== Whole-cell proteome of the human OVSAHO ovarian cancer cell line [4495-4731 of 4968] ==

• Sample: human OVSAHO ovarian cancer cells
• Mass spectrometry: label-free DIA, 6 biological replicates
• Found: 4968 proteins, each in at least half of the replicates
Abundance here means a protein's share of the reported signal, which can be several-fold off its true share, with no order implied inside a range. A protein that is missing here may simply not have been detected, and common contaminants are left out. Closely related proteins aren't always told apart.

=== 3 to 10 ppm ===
• ACOX3 (Peroxisomal acyl-coenzyme A oxidase 3) [O15254]
• ACSL5 (Long-chain-fatty-acid--CoA ligase 5) [Q9ULC5]
• AGFG2 (Arf-GAP domain and FG repeat-containing protein 2) [O95081]
• AHCYL2 (Adenosylhomocysteinase 3) [Q96HN2]
• AKT2 (RAC-beta serine/threonine-protein kinase) [P31751]
• ALDH3B1 (Aldehyde dehydrogenase family 3 member B1) [P43353]
• ANAPC5 (Anaphase-promoting complex subunit 5) [Q9UJX4]
• ANKRD2 (Ankyrin repeat domain-containing protein 2) [Q9GZV1]
• ANKS1A (Ankyrin repeat and SAM domain-containing protein 1A) [Q92625]
• ANKZF1 (tRNA endonuclease ANKZF1) [Q9H8Y5]
• APOBEC3C (DNA dC->dU-editing enzyme APOBEC-3C) [Q9NRW3]
• ARHGEF10 (Rho guanine nucleotide exchange factor 10) [O15013]
• ARHGEF40 (Rho guanine nucleotide exchange factor 40) [Q8TER5]
• ARMT1 (Damage-control phosphatase ARMT1) [Q9H993]
• ARSA (Arylsulfatase A) [P15289]
• ASAP1 (Arf-GAP with SH3 domain, ANK repeat and PH domain-containing protein 1) [Q9ULH1]
• ATF6 (Cyclic AMP-dependent transcription factor ATF-6 alpha) [P18850]
• ATG4B (Cysteine protease ATG4B) [Q9Y4P1]
• ATG5 (Autophagy protein 5) [Q9H1Y0]
• ATM (Serine-protein kinase ATM) [Q13315]
• ATP11C (Phospholipid-transporting ATPase IG) [Q8NB49]
• ATRN (Attractin) [O75882]
• BCAP29 (B-cell receptor-associated protein 29) [Q9UHQ4]
• BCR (Breakpoint cluster region protein) [P11274]
• BIRC2 (Baculoviral IAP repeat-containing protein 2) [Q13490]
• BMP2K (BMP-2-inducible protein kinase) [Q9NSY1]
• BOD1L1 (Biorientation of chromosomes in cell division protein 1-like 1) [Q8NFC6]
• BRD2 (Bromodomain-containing protein 2) [P25440]
• C1GALT1C1 (C1GALT1-specific chaperone 1) [Q96EU7]
• C2orf49 (Ashwin) [Q9BVC5]
• CALCOCO1 (Calcium-binding and coiled-coil domain-containing protein 1) [Q9P1Z2]
• CAMK2D (Calcium/calmodulin-dependent protein kinase type II subunit delta) [Q13557]
• CASP7 (Caspase-7) [P55210]
• CASTOR2 (Cytosolic arginine sensor for mTORC1 subunit 2) [A6NHX0]
• CCDC9B (Coiled-coil domain-containing protein 9B) [Q6ZUT6]
• CCNH (Cyclin-H) [P51946]
• CCNL1 (Cyclin-L1) [Q9UK58]
• CCZ1B/CCZ1 (Vacuolar fusion protein CCZ1 homolog B) [P86790]
• CD99 (CD99 antigen) [P14209]
• CDS2 (Phosphatidate cytidylyltransferase 2) [O95674]
• CEP44 (Centrosomal protein of 44 kDa) [Q9C0F1]
• CLCN7 (H(+)/Cl(-) exchange transporter 7) [P51798]
• CLIC3 (Chloride intracellular channel protein 3) [O95833]
• CNOT4 (CCR4-NOT transcription complex subunit 4) [O95628]
• COG6 (Conserved oligomeric Golgi complex subunit 6) [Q9Y2V7]
• COL4A1 (Collagen alpha-1(IV) chain) [P02462]
• COMMD2 (COMM domain-containing protein 2) [Q86X83]
• COQ6 (Ubiquinone biosynthesis monooxygenase COQ6, mitochondrial) [Q9Y2Z9]
• CORO7 (Coronin-7) [P57737]
• CPA4 (Carboxypeptidase A4) [Q9UI42]
• CRBN (Protein cereblon) [Q96SW2]
• CRLF3 (Cytokine receptor-like factor 3) [Q8IUI8]
• CYHR1 (Cysteine and histidine-rich protein 1) [Q6ZMK1]
• DCAF6 (DDB1- and CUL4-associated factor 6) [Q58WW2]
• DENND4C (DENN domain-containing protein 4C) [Q5VZ89]
• DHRS7 (Dehydrogenase/reductase SDR family member 7) [Q9Y394]
• DPEP3 (Dipeptidase 3) [Q9H4B8]
• DYRK1B (Dual specificity tyrosine-phosphorylation-regulated kinase 1B) [Q9Y463]
• ECD (Protein ecdysoneless homolog) [O95905]
• EEF1AKMT2 (EEF1A lysine methyltransferase 2) [Q5JPI9]
• EFR3A (Protein EFR3 homolog A) [Q14156]
• EHMT2 (Histone-lysine N-methyltransferase EHMT2) [Q96KQ7]
• ELOA (Elongin-A) [Q14241]
• EPHB2 (Ephrin type-B receptor 2) [P29323]
• EPHB3/EPHB4 (Ephrin type-B receptor 3) [P54753]
• EPN2 (Epsin-2) [O95208]
• ERCC5 (DNA excision repair protein ERCC-5) [P28715]
• ERLEC1 (Endoplasmic reticulum lectin 1) [Q96DZ1]
• EXOC6 (Exocyst complex component 6) [Q8TAG9]
• FANCI (Fanconi anemia group I protein) [Q9NVI1]
• FHIP2A (FHF complex subunit HOOK interacting protein 2A) [Q5W0V3]
• FHOD1 (FH1/FH2 domain-containing protein 1) [Q9Y613]
• FKBP15 (FK506-binding protein 15) [Q5T1M5]
• FKBP5 (Peptidyl-prolyl cis-trans isomerase FKBP5) [Q13451]
• FNTB (Protein farnesyltransferase subunit beta) [P49356]
• GAN (Gigaxonin) [Q9H2C0]
• GCC2 (GRIP and coiled-coil domain-containing protein 2) [Q8IWJ2]
• GGCX (Vitamin K-dependent gamma-carboxylase) [P38435]
• GIT2 (ARF GTPase-activating protein GIT2) [Q14161]
• GNB1L (Guanine nucleotide-binding protein subunit beta-like protein 1) [Q9BYB4]
• GPC6 (Glypican-6) [Q9Y625]
• GPR107 (Protein GPR107) [Q5VW38]
• GRK2 (Beta-adrenergic receptor kinase 1) [P25098]
• HAUS4 (HAUS augmin-like complex subunit 4) [Q9H6D7]
• HDAC8 (Histone deacetylase 8) [Q9BY41]
• HEATR3 (HEAT repeat-containing protein 3) [Q7Z4Q2]
• ID4 (DNA-binding protein inhibitor ID-4) [P47928]
• IFRD1 (Interferon-related developmental regulator 1) [O00458]
• IKBKG (NF-kappa-B essential modulator) [Q9Y6K9]
• IMPACT (Protein IMPACT) [Q9P2X3]
• INTS11 (Integrator complex subunit 11) [Q5TA45]
• INTS4 (Integrator complex subunit 4) [Q96HW7]
• INTS5 (Integrator complex subunit 5) [Q6P9B9]
• INTS7 (Integrator complex subunit 7) [Q9NVH2]
• IPO11 (Importin-11) [Q9UI26]
• ITGB8 (Integrin beta-8) [P26012]
• JAK1 (Tyrosine-protein kinase JAK1) [P23458]
• KDELR1 (ER lumen protein-retaining receptor 1) [P24390]
• KIF1B (Kinesin-like protein KIF1B) [O60333]
• KNTC1 (Kinetochore-associated protein 1) [P50748]
• KRAS (GTPase KRas) [P01116]
• LAMC2 (Laminin subunit gamma-2) [Q13753]
• LGMN (Legumain) [Q99538]
• LRCH2 (Leucine-rich repeat and calponin homology domain-containing protein 2) [Q5VUJ6]
• LRRC8C (Volume-regulated anion channel subunit LRRC8C) [Q8TDW0]
• LSM1 (U6 snRNA-associated Sm-like protein LSm1) [O15116]
• MAP1A (Microtubule-associated protein 1A) [P78559]
• MAP2K3 (Dual specificity mitogen-activated protein kinase kinase 3) [P46734]
• MAP4K5 (Mitogen-activated protein kinase kinase kinase kinase 5) [Q9Y4K4]
• MAU2 (MAU2 chromatid cohesion factor homolog) [Q9Y6X3]
• MBOAT2 (Membrane-bound glycerophospholipid O-acyltransferase 2) [Q6ZWT7]
• MFSD10 (Major facilitator superfamily domain-containing protein 10) [Q14728]
• MICALL2 (MICAL-like protein 2) [Q8IY33]
• MKLN1 (Muskelin) [Q9UL63]
• MPP1 (55 kDa erythrocyte membrane protein) [Q00013]
• MPZL1 (Myelin protein zero-like protein 1) [O95297]
• MRFAP1 (MORF4 family-associated protein 1) [Q9Y605]
• MRGBP (MRG/MORF4L-binding protein) [Q9NV56]
• MTCL1 (Microtubule cross-linking factor 1) [Q9Y4B5]
• MTG1 (Mitochondrial ribosome-associated GTPase 1) [Q9BT17]
• MTMR14 (Phosphatidylinositol-3,5-bisphosphate 3-phosphatase MTMR14) [Q8NCE2]
• MTSS2 (Protein MTSS 2) [Q765P7]
• MVK (Mevalonate kinase) [Q03426]
• MYO5C/MYO5B/MYO5A (Unconventional myosin-Vc) [Q9NQX4]
• NDUFB1 (NADH dehydrogenase [ubiquinone] 1 beta subcomplex subunit 1) [O75438]
• NF2 (Merlin) [P35240]
• NFIC (Nuclear factor 1 C-type) [P08651]
• NFKBIB (NF-kappa-B inhibitor beta) [Q15653]
• NOL8 (Nucleolar protein 8) [Q76FK4]
• NSMCE4A (Non-structural maintenance of chromosomes element 4 homolog A) [Q9NXX6]
• NUBPL (Iron-sulfur cluster transfer protein NUBPL) [Q8TB37]
• OTUD7B (OTU domain-containing protein 7B) [Q6GQQ9]
• OXR1 (Oxidation resistance protein 1) [Q8N573]
• PAM (Peptidyl-glycine alpha-amidating monooxygenase) [P19021]
• PAPSS2 (Bifunctional 3'-phosphoadenosine 5'-phosphosulfate synthase 2) [O95340]
• PEAK1 (Inactive tyrosine-protein kinase PEAK1) [Q9H792]
• PFKFB3 (6-phosphofructo-2-kinase/fructose-2,6-bisphosphatase 3) [Q16875]
• PHF14 (PHD finger protein 14) [O94880]
• PHKA2 (Phosphorylase b kinase regulatory subunit alpha, liver isoform) [P46019]
• PIGG (GPI ethanolamine phosphate transferase 2, catalytic subunit) [Q5H8A4]
• PLCB4 (1-phosphatidylinositol 4,5-bisphosphate phosphodiesterase beta-4) [Q15147]
• PPFIA4/PPFIA1 (Liprin-alpha-4) [O75335]
• PPHLN1 (Periphilin-1) [Q8NEY8]
• PPWD1 (Peptidylprolyl isomerase domain and WD repeat-containing protein 1) [Q96BP3]
• PRKD2 (Serine/threonine-protein kinase D2) [Q9BZL6]
• PRSS23 (Serine protease 23) [O95084]
• PTGR2 (Prostaglandin reductase 2) [Q8N8N7]
• PTPMT1 (Phosphatidylglycerophosphatase and protein-tyrosine phosphatase 1) [Q8WUK0]
• PUS7L (Pseudouridylate synthase PUS7L) [Q9H0K6]
• RAB2B (Ras-related protein Rab-2B) [Q8WUD1]
• RABEP1 (Rab GTPase-binding effector protein 1) [Q15276]
• RABL2A/RABL2B (Rab-like protein 2A) [Q9UBK7]
• RAP1GAP (Rap1 GTPase-activating protein 1) [P47736]
• RAPGEF6 (Rap guanine nucleotide exchange factor 6) [Q8TEU7]
• RASA2 (Ras GTPase-activating protein 2) [Q15283]
• REPIN1 (DNA-binding protein REPIN1) [Q9BWE0]
• RICTOR (Rapamycin-insensitive companion of mTOR) [Q6R327]
• RIF1 (Telomere-associated protein RIF1) [Q5UIP0]
• RIOK1 (Serine/threonine-protein kinase RIO1) [Q9BRS2]
• RIPK2 (Receptor-interacting serine/threonine-protein kinase 2) [O43353]
• RMND1 (Required for meiotic nuclear division protein 1 homolog) [Q9NWS8]
• RNASEH2B (Ribonuclease H2 subunit B) [Q5TBB1]
• RNF126 (E3 ubiquitin-protein ligase RNF126) [Q9BV68]
• RNF14 (E3 ubiquitin-protein ligase RNF14) [Q9UBS8]
• RNF7 (RING-box protein 2) [Q9UBF6]
• RPAP1 (RNA polymerase II-associated protein 1) [Q9BWH6]
• SAMD4A (Protein Smaug homolog 1) [Q9UPU9]
• SAP30 (Histone deacetylase complex subunit SAP30) [O75446]
• SCD5 (Stearoyl-CoA desaturase 5) [Q86SK9]
• SDHAF2 (Succinate dehydrogenase assembly factor 2, mitochondrial) [Q9NX18]
• SEC11C (Signal peptidase complex catalytic subunit SEC11C) [Q9BY50]
• SEMA7A (Semaphorin-7A) [O75326]
• SEPTIN6 (Septin-6) [Q14141]
• SERPINE2 (Glia-derived nexin) [P07093]
• SETD1A (Histone-lysine N-methyltransferase SETD1A) [O15047]
• SGPP1 (Sphingosine-1-phosphate phosphatase 1) [Q9BX95]
• SH3BP5L (SH3 domain-binding protein 5-like) [Q7L8J4]
• SHCBP1 (SHC SH2 domain-binding protein 1) [Q8NEM2]
• SLC12A9 (Solute carrier family 12 member 9) [Q9BXP2]
• SLC1A3 (Excitatory amino acid transporter 1) [P43003]
• SLC27A3 (Long-chain fatty acid transport protein 3) [Q5K4L6]
• SLC38A2 (Sodium-coupled neutral amino acid symporter 2) [Q96QD8]
• SLC39A14 (Metal cation symporter ZIP14) [Q15043]
• SLMAP (Sarcolemmal membrane-associated protein) [Q14BN4]
• SMG8 (Nonsense-mediated mRNA decay factor SMG8) [Q8ND04]
• SNX8 (Sorting nexin-8) [Q9Y5X2]
• SOWAHC (Ankyrin repeat domain-containing protein SOWAHC) [Q53LP3]
• SP100 (Nuclear autoantigen Sp-100) [P23497]
• STK10 (Serine/threonine-protein kinase 10) [O94804]
• STK11IP (Serine/threonine-protein kinase 11-interacting protein) [Q8N1F8]
• STRA6 (Receptor for retinol uptake STRA6) [Q9BX79]
• SUZ12 (Polycomb protein SUZ12) [Q15022]
• TAF8 (Transcription initiation factor TFIID subunit 8) [Q7Z7C8]
• TAPBPL (Tapasin-related protein) [Q9BX59]
• TBC1D10B (TBC1 domain family member 10B) [Q4KMP7]
• TBPL1 (TATA box-binding protein-like 1) [P62380]
• TDRD3 (Tudor domain-containing protein 3) [Q9H7E2]
• TEX2 (Testis-expressed protein 2) [Q8IWB9]
• THAP12 (52 kDa repressor of the inhibitor of the protein kinase) [O43422]
• TIMMDC1 (Complex I assembly factor TIMMDC1, mitochondrial) [Q9NPL8]
• TLE3 (Transducin-like enhancer protein 3) [Q04726]
• TMA7 (Translation machinery-associated protein 7) [Q9Y2S6]
• TMBIM1 (Protein lifeguard 3) [Q969X1]
• TMEM161A (Transmembrane protein 161A) [Q9NX61]
• TMEM201 (Transmembrane protein 201) [Q5SNT2]
• TMEM245 (Transmembrane protein 245) [Q9H330]
• TMT1B (Thiol S-methyltransferase TMT1B) [Q6UX53]
• TNIP1 (TNFAIP3-interacting protein 1) [Q15025]
• TOM1 (Target of Myb1 membrane trafficking protein) [O60784]
• TOX4 (TOX high mobility group box family member 4) [O94842]
• TRAF2 (TNF receptor-associated factor 2) [Q12933]
• TRAFD1 (TRAF-type zinc finger domain-containing protein 1) [O14545]
• TRAPPC12 (Trafficking protein particle complex subunit 12) [Q8WVT3]
• TRIM16 (Tripartite motif-containing protein 16) [O95361]
• TRIM26 (Tripartite motif-containing protein 26) [Q12899]
• TRIO (Triple functional domain protein) [O75962]
• TRMT61B (tRNA (adenine(58)-N(1))-methyltransferase, mitochondrial) [Q9BVS5]
• TSC22D1 (TSC22 domain family protein 1) [Q15714]
• TUT4 (Terminal uridylyltransferase 4) [Q5TAX3]
• TXN2 (Thioredoxin, mitochondrial) [Q99757]
• UBL7 (Ubiquitin-like protein 7) [Q96S82]
• UBR7 (Putative E3 ubiquitin-protein ligase UBR7) [Q8N806]
• UCKL1 (Uridine-cytidine kinase-like 1) [Q9NWZ5]
• UIMC1 (BRCA1-A complex subunit RAP80) [Q96RL1]
• USP13 (Ubiquitin carboxyl-terminal hydrolase 13) [Q92995]
• VPS26C (Vacuolar protein sorting-associated protein 26C) [O14972]
• WAC (WW domain-containing adapter protein with coiled-coil) [Q9BTA9]
• WASHC4 (WASH complex subunit 4) [Q2M389]
• WDR45B (WD repeat domain phosphoinositide-interacting protein 3) [Q5MNZ6]
• WT1 (Wilms tumor protein) [P19544]
• XPC (DNA repair protein complementing XP-C cells) [Q01831]
• YBX2 (Y-box-binding protein 2) [Q9Y2T7]
• YPEL5 (Protein yippee-like 5) [P62699]
• ZC3H8 (Zinc finger CCCH domain-containing protein 8) [Q8N5P1]
• ZNF318 (Zinc finger protein 318) [Q5VUA4]
• ZNF706 (Zinc finger protein 706) [Q9Y5V0]
• ZNHIT6 (Box C/D snoRNA protein 1) [Q9NWK9]